## Cell-surface proteome changes in human fibroblasts infected with cytomegalovirus lacking both UL148 and UL148D

Telomerase-immortalized human foreskin fibroblasts were infected for 72 h with HCMV Merlin lacking both UL148 and UL148D or with the wild-type virus. Together these two viral proteins keep the sheddase ADAM17 off the cell surface, so their loss lets ADAM17 cleave many membrane proteins. Surface glycoproteins were biotinylated and captured before analysis.

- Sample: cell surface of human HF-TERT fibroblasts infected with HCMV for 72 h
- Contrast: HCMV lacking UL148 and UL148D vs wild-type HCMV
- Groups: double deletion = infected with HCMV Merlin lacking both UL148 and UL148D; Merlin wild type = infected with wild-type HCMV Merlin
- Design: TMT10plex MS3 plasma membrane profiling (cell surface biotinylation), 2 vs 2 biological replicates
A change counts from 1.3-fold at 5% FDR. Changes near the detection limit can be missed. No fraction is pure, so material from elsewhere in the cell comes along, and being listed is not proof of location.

Of 1715 proteins compared, 23 were higher and 48 lower in “double deletion” than in “Merlin wild type”.

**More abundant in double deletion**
Gene	Protein name	Matched species	Fold change	q
CD58	Lymphocyte function-associated antigen 3	Homo sapiens	4.2×	0.0008
ADAM17	Disintegrin and metalloproteinase domain-containing protein 17	Homo sapiens	3.3×	0.004
SLC6A8	Sodium- and chloride-dependent creatine transporter 1	Homo sapiens	2.9×	0.004
UL5	Protein UL5	Human cytomegalovirus	2.5×	0.007
CANX	Calnexin	Homo sapiens	2.5×	0.004
LRRC8E	Volume-regulated anion channel subunit LRRC8E	Homo sapiens	2.5×	0.007
ADM	Pro-adrenomedullin	Homo sapiens	2.3×	0.008
FAM3C	Protein FAM3C	Homo sapiens	2.1×	0.009
CCDC47	PAT complex subunit CCDC47	Homo sapiens	2.1×	0.009
ERGIC3	Endoplasmic reticulum-Golgi intermediate compartment protein 3	Homo sapiens	2.1×	0.01
CDIPT	CDP-diacylglycerol--inositol 3-phosphatidyltransferase	Homo sapiens	2×	0.01
ERP44	Endoplasmic reticulum resident protein 44	Homo sapiens	1.9×	0.01
ERGIC2	Endoplasmic reticulum-Golgi intermediate compartment protein 2	Homo sapiens	1.9×	0.03
BPNT2	Golgi-resident adenosine 3',5'-bisphosphate 3'-phosphatase	Homo sapiens	1.9×	0.02
MGAT5	Alpha-1,6-mannosylglycoprotein 6-beta-N-acetylglucosaminyltransferase A	Homo sapiens	1.9×	0.04
NUCB2	Nucleobindin-2	Homo sapiens	1.8×	0.01
UL132	Envelope glycoprotein UL132	Human cytomegalovirus	1.8×	0.01
ASPH	Aspartyl/asparaginyl beta-hydroxylase	Homo sapiens	1.8×	0.02
MGAT2	Alpha-1,6-mannosyl-glycoprotein 2-beta-N-acetylglucosaminyltransferase	Homo sapiens	1.8×	0.03
CRELD1	Protein disulfide isomerase CRELD1	Homo sapiens	1.7×	0.05
PRKCSH	Glucosidase 2 subunit beta	Homo sapiens	1.7×	0.03
TXNDC5	Thioredoxin domain-containing protein 5	Homo sapiens	1.7×	0.03
GNPTAB	N-acetylglucosamine-1-phosphotransferase subunits alpha/beta	Homo sapiens	1.7×	0.03

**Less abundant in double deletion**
Symbol	Description	Matched species	Fold change	q
UL148	Membrane protein UL148	Human cytomegalovirus	14×	0.0008
NRG1	Pro-neuregulin-1, membrane-bound isoform	Homo sapiens	7×	0.0009
TNFRSF1B	Tumor necrosis factor receptor superfamily member 1B	Homo sapiens	6.8×	0.0008
JAG1	Protein jagged-1	Homo sapiens	4.6×	0.0008
UL8	Membrane glycoprotein UL8	Human cytomegalovirus	4.4×	0.007
UL33	G-protein coupled receptor homolog UL33	Human cytomegalovirus	3.5×	0.0009
UL7	CEACAM1-like protein UL7	Human cytomegalovirus	3.5×	0.01
PROCR	Endothelial protein C receptor	Homo sapiens	3.5×	0.004
NEO1	Neogenin	Homo sapiens	3.3×	0.003
CACHD1	VWFA and cache domain-containing protein 1	Homo sapiens	3.1×	0.004
NECTIN1	Nectin-1	Homo sapiens	2.9×	0.005
SEMA4D	Semaphorin-4D	Homo sapiens	2.8×	0.007
SIRPA	Tyrosine-protein phosphatase non-receptor type substrate 1	Homo sapiens	2.8×	0.008
VASN	Vasorin	Homo sapiens	2.8×	0.01
FAT4	Protocadherin Fat 4	Homo sapiens	2.7×	0.01
AMIGO2	Amphoterin-induced protein 2	Homo sapiens	2.6×	0.007
CALM1	Calmodulin	Homo sapiens	2.5×	0.01
PODXL2	Podocalyxin-like protein 2	Homo sapiens	2.5×	0.004
UL1	Glycoprotein UL1	Human cytomegalovirus	2.4×	0.006
JAG2	Protein jagged-2	Homo sapiens	2.3×	0.02
SDC3	Syndecan-3	Homo sapiens	2.3×	0.02
PTPRG	Receptor-type tyrosine-protein phosphatase gamma	Homo sapiens	2.2×	0.02
NRCAM	Neuronal cell adhesion molecule	Homo sapiens	2.2×	0.03
ICAM5	Intercellular adhesion molecule 5	Homo sapiens	2.2×	0.009
UL139	Membrane glycoprotein UL139	Human cytomegalovirus	2.1×	0.009
SPINT1	Kunitz-type protease inhibitor 1	Homo sapiens	2.1×	0.02
AXL	Tyrosine-protein kinase receptor UFO	Homo sapiens	2.1×	0.01
UL74	Envelope glycoprotein O	Human cytomegalovirus	2.1×	0.02
MET	Hepatocyte growth factor receptor	Homo sapiens	2×	0.01
RL10	Protein IRL10	Human cytomegalovirus	2×	0.03
UL41A	Protein UL41A	Human cytomegalovirus	2×	0.04
GFRA1	GDNF family receptor alpha-1	Homo sapiens	1.9×	0.01
SLC16A1	Monocarboxylate transporter 1	Homo sapiens	1.9×	0.03
SUSD5	Sushi domain-containing protein 5	Homo sapiens	1.9×	0.02
gH	Envelope glycoprotein H	Human cytomegalovirus	1.9×	0.03
ROBO1	Roundabout homolog 1	Homo sapiens	1.9×	0.02
UL144	Membrane glycoprotein UL144	Human cytomegalovirus	1.9×	0.02
ALDH3A2	Aldehyde dehydrogenase family 3 member A2	Homo sapiens	1.8×	0.02
NECTIN3	Nectin-3	Homo sapiens	1.8×	0.02
PCDH18	Protocadherin-18	Homo sapiens	1.8×	0.05
MYOM3	Myomesin-3	Homo sapiens	1.8×	0.03
PTK7	Inactive tyrosine-protein kinase 7	Homo sapiens	1.8×	0.03
RL12	Uncharacterized protein RL12	Human cytomegalovirus	1.7×	0.03
GNA13	Guanine nucleotide-binding protein subunit alpha-13	Homo sapiens	1.7×	0.03
SDC2	Syndecan-2	Homo sapiens	1.7×	0.03
MRC2	C-type mannose receptor 2	Homo sapiens	1.7×	0.04
US27	Envelope glycoprotein US27	Human cytomegalovirus	1.7×	0.03
UL116	Uncharacterized protein UL116	Human cytomegalovirus	1.6×	0.04

Falls are dominated by membrane proteins open to shedding, such as TNFR2, neuregulin-1, jagged-1 and -2, nectin-1, vasorin and the protein C receptor, as well as the viral glycoproteins UL8, UL7 and UL1. Rises include ADAM17 itself, CD58 and a set of ER and Golgi residents (calnexin, ERGIC2/3, ERP44, MGAT2, MGAT5). CD58 and calnexin stay high when ADAM17 is blocked, so they seem to reflect loss of UL148 rather than shedding, whereas ADAM17 itself falls back.